# ddx49 – Probable ATP-dependent RNA helicase DDX49 in Danio rerio

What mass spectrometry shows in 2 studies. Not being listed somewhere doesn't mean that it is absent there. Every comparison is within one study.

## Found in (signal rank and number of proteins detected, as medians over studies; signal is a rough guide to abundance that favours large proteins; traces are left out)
- larval trunk	no. 510 of 6800 (1 study)
- PAC2 cells	no. 3600 of 6400 (1 study)

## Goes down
- day 28 (late stationary phase) vs day 4 (early exponential phase) — zebrafish PAC2 embryonic cell line cultured cells — 3.2x (n=3)
- day 18 (early stationary phase) vs day 7 (mid-exponential phase) — zebrafish PAC2 embryonic cell line cultured cells — 2.4x (n=3)